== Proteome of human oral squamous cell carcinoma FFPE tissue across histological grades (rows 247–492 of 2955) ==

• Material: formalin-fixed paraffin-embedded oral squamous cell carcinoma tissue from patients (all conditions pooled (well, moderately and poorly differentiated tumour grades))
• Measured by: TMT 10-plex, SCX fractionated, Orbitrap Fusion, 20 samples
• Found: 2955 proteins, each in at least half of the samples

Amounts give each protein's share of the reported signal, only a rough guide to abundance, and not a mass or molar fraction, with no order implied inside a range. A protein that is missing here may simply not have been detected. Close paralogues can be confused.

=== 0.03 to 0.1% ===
Id	Protein name
1002095822	NP_001307525.1#DDX5#1655#probable ATP-dependent RNA helicase DDX5 isoform a
1002623478	NP_001307627.1#ANXA4#307#annexin A4 isoform a
1009287629	NP_001308412.1#RPS19#6223#40S ribosomal protein S19 isoform 1
1013386825	NP_001308855.1#CKMT1A#548596#creatine kinase U-type, mitochondrial isoform 1 precursor
1024249244	NP_001311230.1#RPN2#6185#dolichyl-diphosphooligosaccharide--protein glycosyltransferase subunit 2 isoform 4 precursor
1034557822	XP_016856549.1#GNB1#2782#PREDICTED: guanine nucleotide-binding protein G(I)/G(S)/G(T) subunit beta-1 isoform X1
1034571662	XP_016872584.1#HYOU1#10525#PREDICTED: hypoxia up-regulated protein 1 isoform X1
1034575705	XP_016873867.1#RAB1B#81876#PREDICTED: ras-related protein Rab-1B isoform X1
1034587046	XP_011535061.2#LGALS3#3958#PREDICTED: galectin-3 isoform X1
1034588086	XP_016877116.1#WARS#7453#PREDICTED: tryptophan--tRNA ligase, cytoplasmic isoform X1
1034595049	XP_016878864.1#PPL#5493#PREDICTED: periplakin isoform X2
1034611141	XP_016858683.1#IMMT#10989#PREDICTED: MICOS complex subunit MIC60 isoform X1
1034613472	XP_016859428.1#HADHB#3032#PREDICTED: trifunctional enzyme subunit beta, mitochondrial isoform X1
1034614232	XP_016859681.1#SEPT2#4735#PREDICTED: septin-2 isoform X3
1034616158	XP_016860272.1#STAT1#6772#PREDICTED: signal transducer and activator of transcription 1-alpha/beta isoform X1
1034624477	XP_011526959.2#AHCY#191#PREDICTED: adenosylhomocysteinase isoform X1
1034625756	XP_016883528.1#YWHAB#7529#PREDICTED: 14-3-3 protein beta/alpha isoform X1
1034646048	XP_016865312.1#VDAC1#7416#PREDICTED: voltage-dependent anion-selective channel protein 1 isoform X1
1034659499	XP_016868658.1#EEF1D#1936#PREDICTED: elongation factor 1-delta isoform X1
1034661701	XP_016869381.1#EPPK1#83481#PREDICTED: epiplakin isoform X4
1034678325	XP_016855198.1#LOC107984923#107984923#PREDICTED: eukaryotic translation initiation factor 1A, X-chromosomal
105990532	NP_000375.2#APOB#338#apolipoprotein B-100 precursor
10863945	NP_066964.1#XRCC5#7520#X-ray repair cross-complementing protein 5
109389365	NP_000393.4#G6PD#2539#glucose-6-phosphate 1-dehydrogenase isoform a
110224476	NP_001035930.1#PSAP#5660#prosaposin isoform b preproprotein
11321561	NP_000604.1#HPX#3263#hemopexin precursor
11415026	NP_000971.1#RPL18A#6142#60S ribosomal protein L18a
119395709	NP_000120.2#F13A1#2162#coagulation factor XIII A chain precursor
119395742	NP_000201.2#ITGA6#3655#integrin alpha-6 isoform b preproprotein
11968182	NP_072045.1#RPS18#6222#40S ribosomal protein S18
12056465	NP_001427.2#FBL#2091#rRNA 2'-O-methyltransferase fibrillarin
124494254	NP_006182.2#PA2G4#5036#proliferation-associated protein 2G4
13489087	NP_109591.1#SERPINB1#1992#leukocyte elastase inhibitor
13775595	NP_003285.2#TPSAB1#7177#tryptase alpha/beta-1 precursor
13904866	NP_000982.2#RPL28#6158#60S ribosomal protein L28 isoform 2
14165469	NP_001010.2#RPS15A#6210#40S ribosomal protein S15a
14277700	NP_001007.2#RPS12#6206#40S ribosomal protein S12
148470404	NP_001091674.1#HNRNPF#3185#heterogeneous nuclear ribonucleoprotein F
148529014	NP_001914.3#DDB1#1642#DNA damage-binding protein 1
148536855	NP_001091868.1#COPA#1314#coatomer subunit alpha isoform 1
148613856	NP_001091974.1#DDX17#10521#probable ATP-dependent RNA helicase DDX17 isoform 3
15149476	NP_002878.2#RARS#5917#arginine--tRNA ligase, cytoplasmic
153791158	NP_004684.2#KRT75#9119#keratin, type II cytoskeletal 75
15431288	NP_009035.3#RPL10A#4736#60S ribosomal protein L10a
15431290	NP_000966.2#RPL11#6135#60S ribosomal protein L11 isoform 1
15431293	NP_002939.2#RPL15#6138#60S ribosomal protein L15 isoform 1
15431301	NP_000962.2#RPL7#6129#60S ribosomal protein L7
15451856	NP_001744.2#CAV1#857#caveolin-1 isoform alpha
156119625	NP_002206.2#ITIH1#3697#inter-alpha-trypsin inhibitor heavy chain H1 isoform a preproprotein
156151394	NP_001095868.1#HNRNPR#10236#heterogeneous nuclear ribonucleoprotein R isoform 1
156766050	NP_612429.2#AHNAK2#113146#protein AHNAK2
157168362	NP_000261.2#PNP#4860#purine nucleoside phosphorylase
157389005	NP_001739.2#CAPN2#824#calpain-2 catalytic subunit isoform 1
157419138	NP_005553.2#LAMC2#3918#laminin subunit gamma-2 isoform a precursor
163644321	NP_005994.2#UQCRFS1#7386#cytochrome b-c1 complex subunit Rieske, mitochondrial
166706903	NP_002044.2#GBP1#2633#guanylate-binding protein 1
167614506	NP_002289.2#LCP1#3936#plastin-2
167860126	NP_002630.2#SERPINB5#5268#serpin B5
17017988	NP_001853.2#COX5B#1329#cytochrome c oxidase subunit 5B, mitochondrial precursor
17158044	NP_001001.2#RPS6#6194#40S ribosomal protein S6
17921989	NP_005991.1#TUBA4A#7277#tubulin alpha-4A chain isoform 1
18104948	NP_000973.2#RPL21#6144#60S ribosomal protein L21
18375623	NP_542165.1#DDX39B#7919#spliceosome RNA helicase DDX39B
194272210	NP_001123561.1#KARS#3735#lysine--tRNA ligase isoform 1
19743875	NP_000134.2#FH#2271#fumarate hydratase, mitochondrial
19913424	NP_001681.2#ATP6V1A#523#V-type proton ATPase catalytic subunit A
19923315	NP_005403.2#SHMT2#6472#serine hydroxymethyltransferase, mitochondrial isoform 1 precursor
19923748	NP_001924.2#DLST#1743#dihydrolipoyllysine-residue succinyltransferase component of 2-oxoglutarate dehydrogenase complex, mitochondrial isoform 1 precursor
213511508	NP_001132929.1#BCAP31#10134#B-cell receptor-associated protein 31 isoform a
21361116	NP_004376.2#VCAN#1462#versican core protein isoform 1 precursor
21361370	NP_002853.2#PYGB#5834#glycogen phosphorylase, brain form
21361399	NP_055040.2#PPP2R1A#5518#serine/threonine-protein phosphatase 2A 65 kDa regulatory subunit A alpha isoform
21361462	NP_055416.2#EHD2#30846#EH domain-containing protein 2
21361565	NP_001679.2#ATP5F1#515#ATP synthase F(0) complex subunit B1, mitochondrial precursor
21361794	NP_060918.2#CAND1#55832#cullin-associated NEDD8-dissociated protein 1
21464101	NP_036611.2#YWHAG#7532#14-3-3 protein gamma
21624607	NP_066972.1#COTL1#23406#coactosin-like protein
22027538	NP_037506.2#PDCD6IP#10015#programmed cell death 6-interacting protein isoform 1
221307584	NP_001138303.1#PHB2#11331#prohibitin-2 isoform 1
222136617	NP_002453.2#MX1#4599#interferon-induced GTP-binding protein Mx1 isoform a
222136639	NP_005947.3#MTHFD1#4522#C-1-tetrahydrofolate synthase, cytoplasmic
223468663	NP_064695.3#AKR1B10#57016#aldo-keto reductase family 1 member B10
223555975	NP_001138632.1#TPM4#7171#tropomyosin alpha-4 chain isoform Tpm4.1cy
22538431	NP_680090.1#CTSB#1508#cathepsin B isoform 1 preproprotein
23110935	NP_683877.1#PSMA1#5682#proteasome subunit alpha type-1 isoform 1
24119203	NP_705935.1#TPM3#7170#tropomyosin alpha-3 chain isoform Tpm3.1cy
24234699	NP_002267.2#KRT19#3880#keratin, type I cytoskeletal 19
24234747	NP_004506.2#ILF2#3608#interleukin enhancer-binding factor 2 isoform 1
24430190	NP_002266.2#KRT15#3866#keratin, type I cytoskeletal 15
24475816	NP_612510.1#TECR#9524#very-long-chain enoyl-CoA reductase isoform 1
256222019	NP_057215.3#RAB10#10890#ras-related protein Rab-10
25777602	NP_002799.3#PSMD2#5708#26S proteasome non-ATPase regulatory subunit 2 isoform 1
25777732	NP_000681.2#ALDH2#217#aldehyde dehydrogenase, mitochondrial isoform 1 precursor
27886529	NP_775293.1#ATP2A1#487#sarcoplasmic/endoplasmic reticulum calcium ATPase 1 isoform b
28416940	NP_057122.2#SBDS#51119#ribosome maturation protein SBDS
284448551	NP_001165131.1#CYB5R3#1727#NADH-cytochrome b5 reductase 3 isoform 3
29568103	NP_003080.2#SNRNP70#6625#U1 small nuclear ribonucleoprotein 70 kDa isoform 1
295986608	NP_001171597.1#IGLL5#100423062#immunoglobulin lambda-like polypeptide 5 isoform 1
296317337	NP_001171712.1#VDAC2#7417#voltage-dependent anion-selective channel protein 2 isoform 1
302699245	NP_001181875.1#EIF4G1#1981#eukaryotic translation initiation factor 4 gamma 1 isoform 6
30410792	NP_002809.2#PSME2#5721#proteasome activator complex subunit 2
308818195	NP_001184222.1#DPYSL2#1808#dihydropyrimidinase-related protein 2 isoform 1
308818200	NP_001184223.1#DPYSL3#1809#dihydropyrimidinase-related protein 3 isoform 1
314122179	NP_001186601.1#CALU#813#calumenin isoform d precursor
31621305	NP_573566.2#LRPPRC#10128#leucine-rich PPR motif-containing protein, mitochondrial precursor
316983130	NP_001186902.1#RPL36A-HNRNPH2#100529097#RPL36A-HNRNPH2 protein isoform a
324021745	NP_001191236.1#GC#2638#vitamin D-binding protein isoform 3 precursor
325301072	NP_001191455.1#SSR4#6748#translocon-associated protein subunit delta isoform 1 precursor
333470719	NP_001193997.1#BZW1#9689#basic leucine zipper and W2 domain-containing protein 1 isoform 2
34098946	NP_004550.2#YBX1#4904#nuclease-sensitive element-binding protein 1
34147513	NP_004628.4#RAB7A#7879#ras-related protein Rab-7a
34147630	NP_003312.3#TUFM#7284#elongation factor Tu, mitochondrial precursor
34734066	NP_006477.2#FBLN1#2192#fibulin-1 isoform D precursor
354983493	NP_001238978.1#PCMT1#5110#protein-L-isoaspartate(D-aspartate) O-methyltransferase isoform 2
360039217	NP_001241647.1#MYBPC1#4604#myosin-binding protein C, slow-type isoform 5
38176300	NP_006608.1#NES#10763#nestin
38455427	NP_006421.2#CCT4#10575#T-complex protein 1 subunit delta isoform a
394025723	NP_001257376.1#ACADVL#37#very long-chain specific acyl-CoA dehydrogenase, mitochondrial isoform 3
40354195	NP_954657.1#KRT18#3875#keratin, type I cytoskeletal 18
41872631	NP_004095.4#FASN#2194#fatty acid synthase
42734430	NP_036364.2#PTRF#284119#polymerase I and transcript release factor
42794771	NP_110437.2#TXNDC5#81567#thioredoxin domain-containing protein 5 isoform 1 precursor
4502201	NP_001649.1#ARF1#375#ADP-ribosylation factor 1
4502403	NP_001702.1#BGN#633#biglycan preproprotein
4502599	NP_001748.1#CBR1#873#carbonyl reductase
4503047	NP_001302.1#CRIP1#1396#cysteine-rich protein 1
4503477	NP_001950.1#EEF1B2#1933#elongation factor 1-beta
4503525	NP_003743.1#EIF3C#8663#eukaryotic translation initiation factor 3 subunit C isoform a
4503595	NP_000493.1#EPX#8288#eosinophil peroxidase preproprotein
4504351	NP_000510.1#HBD#3045#hemoglobin subunit delta
4504523	NP_002148.1#HSPE1#3336#10 kDa heat shock protein, mitochondrial
4505029	NP_000886.1#LTA4H#4048#leukotriene A-4 hydrolase isoform 1
4505621	NP_002558.1#PEBP1#5037#phosphatidylethanolamine-binding protein 1
4505753	NP_002620.1#PGAM1#5223#phosphoglycerate mutase 1 isoform 1
4505881	NP_000292.1#PLG#5340#plasminogen isoform 1 precursor
4506183	NP_002779.1#PSMA3#5684#proteasome subunit alpha type-3 isoform 1
4506189	NP_002783.1#PSMA7#5688#proteasome subunit alpha type-7
4506193	NP_002784.1#PSMB1#5689#proteasome subunit beta type-1
4506365	NP_002856.1#RAB2A#5862#ras-related protein Rab-2A isoform a
4506549	NP_002925.1#RNASE2#6036#non-secretory ribonuclease precursor
4506607	NP_000970.1#RPL18#6141#60S ribosomal protein L18 isoform 1
4506609	NP_000972.1#RPL19#6143#60S ribosomal protein L19
4506619	NP_000977.1#RPL24#6152#60S ribosomal protein L24
4506623	NP_000979.1#RPL27#6155#60S ribosomal protein L27
4506693	NP_001012.1#RPS17#6218#40S ribosomal protein S17
4507133	NP_003087.1#SNRPG#6637#small nuclear ribonucleoprotein G isoform a
4507951	NP_003396.1#YWHAH#7533#14-3-3 protein eta
45439306	NP_001340.2#DARS#1615#aspartate--tRNA ligase, cytoplasmic isoform 1
4557014	NP_001743.1#CAT#847#catalase
4557759	NP_000241.1#MPO#4353#myeloperoxidase precursor
4557777	NP_000249.1#MYL3#4634#myosin light chain 3
45827806	NP_056274.3#ATL3#25923#atlastin-3 isoform 1
46367787	NP_002559.2#PABPC1#26986#polyadenylate-binding protein 1
46593007	NP_003356.2#UQCRC1#7384#cytochrome b-c1 complex subunit 1, mitochondrial precursor
4758256	NP_004085.1#EIF2S1#1965#eukaryotic translation initiation factor 2 subunit 1
4758302	NP_004441.1#ERH#2079#enhancer of rudimentary homolog
4758516	NP_004485.1#HDGF#3068#hepatoma-derived growth factor isoform a
4758638	NP_004896.1#PRDX6#9588#peroxiredoxin-6
48255966	NP_006750.3#UGP2#7360#UTP--glucose-1-phosphate uridylyltransferase isoform a
4826643	NP_005130.1#ANXA3#306#annexin A3
4826686	NP_004930.1#DDX1#1653#ATP-dependent RNA helicase DDX1
4885099	NP_005172.1#CA3#761#carbonic anhydrase 3
4885165	NP_005204.1#CSTA#1475#cystatin-A
4885281	NP_005262.1#GLUD1#2746#glutamate dehydrogenase 1, mitochondrial isoform a precursor
4885371	NP_005309.1#H1F0#3005#histone H1.0
4885375	NP_005310.1#HIST1H1C#3006#histone H1.2
5031749	NP_005508.1#HMGN2#3151#non-histone chromosomal protein HMG-17
5031863	NP_005558.1#LGALS3BP#3959#galectin-3-binding protein precursor
5031877	NP_005564.1#LMNB1#4001#lamin-B1 isoform 1
5031977	NP_005737.1#NAMPT#10135#nicotinamide phosphoribosyltransferase precursor
5032009	NP_005600.1#PYGM#5837#glycogen phosphorylase, muscle form isoform 1
5032057	NP_005611.1#S100A11#6282#protein S100-A11
50345988	NP_001001973.1#ATP5C1#509#ATP synthase subunit gamma, mitochondrial isoform L (liver) precursor
50592988	NP_003357.2#UQCRC2#7385#cytochrome b-c1 complex subunit 2, mitochondrial precursor
50592994	NP_003320.2#TXN#7295#thioredoxin isoform 1
50659080	NP_001076.2#SERPINA3#12#alpha-1-antichymotrypsin precursor
5174447	NP_006089.1#RACK1#10399#receptor of activated protein C kinase 1
52632383	NP_001524.2#HNRNPL#3191#heterogeneous nuclear ribonucleoprotein L isoform a
527498279	NP_001268425.1#PHB#5245#prohibitin isoform 1
530369148	XP_005263700.1#BIN1#274#PREDICTED: myc box-dependent-interacting protein 1 isoform X4
530381068	XP_005265978.1#RPL26L1#51121#PREDICTED: 60S ribosomal protein L26-like 1 isoform X1
530393410	XP_005269750.1#MYOF#26509#PREDICTED: myoferlin isoform X1
530393508	XP_005269798.1#ANXA11#311#PREDICTED: annexin A11 isoform X1
530396004	XP_005253288.1#CD44#960#PREDICTED: CD44 antigen isoform X1
530399862	XP_005268750.1#DCN#1634#PREDICTED: decorin isoform X1
530400464	XP_005269032.1#PFKM#5213#PREDICTED: ATP-dependent 6-phosphofructokinase, muscle type isoform X1
530410969	XP_005258006.1#ALDOC#230#PREDICTED: fructose-bisphosphate aldolase C isoform X1
530417335	XP_005259353.1#CAPNS1#826#PREDICTED: calpain small subunit 1 isoform X1
530417951	XP_005260393.1#RALY#22913#PREDICTED: RNA-binding protein Raly isoform X2
530425477	XP_005259725.1#KHSRP#8570#PREDICTED: far upstream element-binding protein 2 isoform X1
531990816	NP_001269091.1#CAPZB#832#F-actin-capping protein subunit beta isoform 4
53729344	NP_001005337.1#PKP1#5317#plakophilin-1 isoform 1a
54112121	NP_036558.3#SF3B3#23450#splicing factor 3B subunit 3
544186032	NP_001269633.1#PDIA6#10130#protein disulfide-isomerase A6 isoform a
5453603	NP_006422.1#CCT2#10576#T-complex protein 1 subunit beta isoform 1
5453607	NP_006420.1#CCT7#10574#T-complex protein 1 subunit eta isoform a
5453880	NP_006296.1#ANP32A#8125#acidic leucine-rich nuclear phosphoprotein 32 family member A
555943903	NP_001273201.1#TPT1#7178#translationally-controlled tumor protein isoform 1
56699409	NP_002130.2#RBMX#27316#RNA-binding motif protein, X chromosome isoform 1
574280236	NP_001276033.1#PRKCSH#5589#glucosidase 2 subunit beta isoform 3 precursor
57863257	NP_110379.2#TCP1#6950#T-complex protein 1 subunit alpha isoform a
578808719	XP_006714129.1#PDLIM5#10611#PREDICTED: PDZ and LIM domain protein 5 isoform X1
578813710	XP_006715869.1#SEPT7#989#PREDICTED: septin-7 isoform X2
578813850	XP_006715888.1#ARPC1B#10095#PREDICTED: actin-related protein 2/3 complex subunit 1B isoform X1
578816162	XP_006716714.1#COL14A1#7373#PREDICTED: collagen alpha-1(XIV) chain isoform X1
578820718	XP_006718351.1#TNNT3#7140#PREDICTED: troponin T, fast skeletal muscle isoform X14
578830853	XP_006721930.1#ITGB4#3691#PREDICTED: integrin beta-4 isoform X3
6005860	NP_009140.1#RPL35#11224#60S ribosomal protein L35
6031192	NP_005879.1#SLC25A3#5250#phosphate carrier protein, mitochondrial isoform a precursor
61744477	NP_001012680.1#SLC3A2#6520#4F2 cell-surface antigen heavy chain isoform b
6598323	NP_001485.2#GDI2#2665#rab GDP dissociation inhibitor beta isoform 1
66346679	NP_001018077.1#SERBP1#26135#plasminogen activator inhibitor 1 RNA-binding protein isoform 1
67782358	NP_001701.2#CFB#629#complement factor B preproprotein
68160915	NP_001020241.1#RPS14#6208#40S ribosomal protein S14
68509926	NP_001349.2#DHX15#1665#pre-mRNA-splicing factor ATP-dependent RNA helicase DHX15
7019415	NP_037468.1#SEC61A1#29927#protein transport protein Sec61 subunit alpha isoform 1
70778918	NP_002207.2#ITIH2#3698#inter-alpha-trypsin inhibitor heavy chain H2 precursor
71773106	NP_001025177.1#AP2B1#163#AP-2 complex subunit beta isoform a
732663005	NP_001289958.1#PKP3#11187#plakophilin-3 isoform PKP3b
73747875	NP_683720.2#PSMB8#5696#proteasome subunit beta type-8 isoform E2 precursor
740086846	NP_001290203.1#ACLY#47#ATP-citrate synthase isoform 3
740087210	NP_001289978.1#MYL12A#10627#myosin regulatory light chain 12A isoform 2
747165389	NP_001291217.1#RPSA#3921#40S ribosomal protein SA isoform 2
7657234	NP_055082.1#C11orf58#10944#small acidic protein
767906650	XP_011540695.1#FUBP1#8880#PREDICTED: far upstream element-binding protein 1 isoform X4
767915282	XP_011531424.1#CAPG#822#PREDICTED: macrophage-capping protein isoform X1
767922263	XP_011531639.1#COL7A1#1294#PREDICTED: collagen alpha-1(VII) chain isoform X1
767951904	XP_011515883.1#TCEB1#6921#PREDICTED: transcription elongation factor B polypeptide 1 isoform X1
767957496	XP_011517007.1#ASS1#445#PREDICTED: argininosuccinate synthase isoform X1
767965879	XP_011518397.1#ARHGAP1#392#PREDICTED: rho GTPase-activating protein 1 isoform X2
767966276	XP_011518563.1#RNH1#6050#PREDICTED: ribonuclease inhibitor isoform X1
767968844	XP_011543594.1#CAPN1#823#PREDICTED: calpain-1 catalytic subunit isoform X1
767968868	XP_011543596.1#FERMT3#83706#PREDICTED: fermitin family homolog 3 isoform X1
767979880	XP_011534801.1#CTSG#1511#PREDICTED: cathepsin G isoform X1
767992245	XP_011522205.1#PAFAH1B1#5048#PREDICTED: platelet-activating factor acetylhydrolase IB subunit alpha isoform X2
767993263	XP_011522506.1#SEPT9#10801#PREDICTED: septin-9 isoform X1
767997413	XP_011521876.1#ARHGDIA#396#PREDICTED: rho GDP-dissociation inhibitor 1 isoform X1
767998701	XP_011524280.1#LAMA3#3909#PREDICTED: laminin subunit alpha-3 isoform X1
768018231	XP_011527330.1#TGM2#7052#PREDICTED: protein-glutamine gamma-glutamyltransferase 2 isoform X1
7706322	NP_057123.1#C14orf166#51637#UPF0568 protein C14orf166
83267868	NP_001032584.1#DYNLL1#8655#dynein light chain 1, cytoplasmic
87196351	NP_001347.3#DDX3X#1654#ATP-dependent RNA helicase DDX3X isoform 1
94981553	NP_000423.2#MYL2#4633#myosin regulatory light chain 2, ventricular/cardiac muscle isoform
970259874	NP_001305049.1#SEC31A#22872#protein transport protein Sec31A isoform 1
984880785	NP_001306165.1#RPL34#6164#60S ribosomal protein L34
gi	